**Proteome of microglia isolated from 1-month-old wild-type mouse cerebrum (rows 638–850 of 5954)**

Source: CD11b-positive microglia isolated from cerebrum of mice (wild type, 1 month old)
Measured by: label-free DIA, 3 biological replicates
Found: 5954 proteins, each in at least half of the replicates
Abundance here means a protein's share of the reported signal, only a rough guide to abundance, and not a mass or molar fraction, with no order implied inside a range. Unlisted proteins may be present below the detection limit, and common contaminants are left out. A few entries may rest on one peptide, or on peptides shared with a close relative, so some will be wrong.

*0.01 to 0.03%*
Abcf1 [Q6P542]
Acaa1a [Q921H8]
Acly [Q91V92]
Actr1a [P61164]
Ahsa1 [Q8BK64]
Alb [P07724]
Aldh7a1 [Q9DBF1]
Anxa4 [P97429]
Anxa7 [Q07076]
Ap1g1 [P22892]
Ap1m1 [P35585]
Ap2s1 [P62743]
Arf5 [P84084]
Arhgap17 [Q3UIA2]
Arhgap25 [Q8BYW1]
Arhgap27 [A2AB59]
Arrb2 [Q91YI4]
Atp2b1 [G5E829]
Atp5mg [Q9CPQ8]
Atp5mk [Q78IK2]
Atp5pf [P97450]
Blvrb [Q923D2]
Bub3 [Q9WVA3]
Bzw1 [Q9CQC6]
C1qb [P14106]
Cand1 [Q6ZQ38]
Caprin1 [Q60865]
Cbr2 [P08074]
Cbr3 [Q8K354]
Ccdc93 [Q7TQK5]
Cct6a [P80317]
Cdc37 [Q61081]
Clint1 [Q99KN9]
Cnpy2 [Q9QXT0]
Comt [O88587]
Copa [Q8CIE6]
Copb2 [O55029]
Copz1 [P61924]
Coro7 [Q9D2V7]
Cpne3 [Q8BT60]
Cse1l [Q9ERK4]
Dcxr [Q91X52]
Ddx1 [Q91VR5]
Denr [Q9CQJ6]
Dhx9 [O70133]
Dip2b [Q3UH60]
Dlat [Q8BMF4]
Dnpep [Q9Z2W0]
Dpp3 [Q99KK7]
Dpp7 [Q9ET22]
Dynll2 [Q9D0M5]
Eif3c [Q8R1B4]
Elavl1 [P70372]
Elob [P62869]
Erlin2 [Q8BFZ9]
Evl [P70429]
Extl1 [Q9JKV7]
Fau [P62862]
Flad1 [Q8R123]
Gatd1 [Q8BFQ8]
Get3 [O54984]
Glrx3 [Q9CQM9]
Gltp [Q9JL62]
Gnaq [P21279]
Gng10 [Q9CXP8]
Gnpda1 [O88958]
Gns [Q8BFR4]
Got1 [P05201]
Gpx4 [O70325]
Grn [P28798]
Hars1 [Q61035]
Hmgb2 [P30681]
Hnrnpl [Q8R081]
Hnrnpul1 [Q8VDM6]
Hnrnpul2 [Q00PI9]
Hp1bp3 [Q3TEA8]
Hsd17b11 [Q9EQ06]
Hsd17b4 [P51660]
Iars1 [Q8BU30]
Idh3g [P70404]
Isyna1 [Q9JHU9]
Khdrbs1 [Q60749]
Kif5b [Q61768]
Kpna3 [O35344]
Limd2 [Q8BGB5]
Lrp1 [Q91ZX7]
Lrrc59 [Q922Q8]
Ly86 [O88188]
Map1s [Q8C052]
Mon1a [Q6PDG8]
Mtap [Q9CQ65]
Mtatp8 [P03930]
Mtco2 [P00405]
Myh10 [Q61879]
Myh14 [Q6URW6]
Myl9 [Q9CQ19]
Nap1l1 [P28656]
Ncf1 [Q09014]
Ncf4 [P97369]
Nckap1 [P28660]
Ndufb8 [Q9D6J5]
Ndufv1 [Q91YT0]
Nedd8 [P29595]
Nme1 [P15532]
Npm1 [Q61937]
Nsf [P46460]
Ogdh [Q60597]
Otub1 [Q7TQI3]
Ig gamma-2A chain C region secreted form (P01864)
P2ry13 [Q9D8I2]
Paics [Q9DCL9]
Parvg [Q9ERD8]
Pdcd5 [P56812]
Pdha1 [P35486]
Pdxk [Q8K183]
Pfkl [P12382]
Phpt1 [Q9DAK9]
Pi4ka [E9Q3L2]
Pip4k2b [Q80XI4]
Pla2g15 [Q8VEB4]
Ppp1r18 [Q8BQ30]
Ppp6c [Q9CQR6]
Prkcb [P68404]
Prkcd [P28867]
Prmt1 [Q9JIF0]
Prps1 [Q9D7G0]
Prpsap2 [Q8R574]
Psat1 [Q99K85]
Psma2 [P49722]
Psmb3 [Q9R1P1]
Psmb6 [Q60692]
Psmb7 [P70195]
Psmc1 [P62192]
Psmc2 [P46471]
Psmd1 [Q3TXS7]
Psmd11 [Q8BG32]
Psmd13 [Q9WVJ2]
Psmd3 [P14685]
Ptpn1 [P35821]
Pygb [Q8CI94]
Pygl [Q9ET01]
Qdpr [Q8BVI4]
Rab3il1 [Q8VDV3]
Rad23b [P54728]
Rap2a [Q80ZJ1]
Rbmx [Q9WV02]
Reep5 [Q60870]
Rhob [P62746]
Rpl12 [P35979]
Rpl31 [P62900]
Rpl39 [P62892]
Rpl5 [P47962]
Rplp1 [P47955]
Rps14 [P62264]
Rps24 [P62849]
Rps26 [P62855]
Rps5 [P97461]
S100a9 [P31725]
Sar1a [P36536]
Sars1 [P26638]
Scarb2 [O35114]
Scp2 [P32020]
Sec61g [P60060]
Set [Q9EQU5]
Sfxn1 [Q99JR1]
Sfxn3 [Q91V61]
Sh3bgrl3 [Q91VW3]
Sh3kbp1 [Q8R550]
Skap2 [Q3UND0]
Skp1 [Q9WTX5]
Slc1a2 [P43006]
Slc25a12 [Q8BH59]
Slc2a5 [Q9WV38]
Slc7a8 [Q9QXW9]
Snrpb/Snrpn [P27048]
Snrpd1 [P62315]
Snrpd3 [P62320]
Snu13 [Q9D0T1]
Snx12 [O70493]
Snx6 [Q6P8X1]
Sord [Q64442]
Sparc [P07214]
Spcs3 [Q6ZWQ7]
Srsf7 [Q8BL97]
Ssb [P32067]
Stt3b [Q3TDQ1]
Suclg2 [Q9Z2I8]
Syncrip [Q7TMK9]
Tbxas1 [P36423]
Tgm2 [P21981]
Thoc3 [Q8VE80]
Tm9sf3 [Q9ET30]
Tmem33 [Q9CR67]
Tmpo [Q61029]
Tnfaip8l2 [Q9D8Y7]
Tpm4 [Q6IRU2]
Tpp2 [Q64514]
Tppp [Q7TQD2]
Tpt1 [P63028]
Twf1 [Q91YR1]
Txlng [Q8BHN1]
Txnl1 [Q8CDN6]
Uba2 [Q9Z1F9]
Ube2m [P61082]
Unc93b1 [Q8VCW4]
Uqcrb [Q9D855]
Vapa [Q9WV55]
Vat1l [Q80TB8]
Vdac3 [Q60931]
Vps35l [Q8BWQ6]
Yars1 [Q91WQ3]
Ybx1 [P62960]
Ykt6 [Q9CQW1]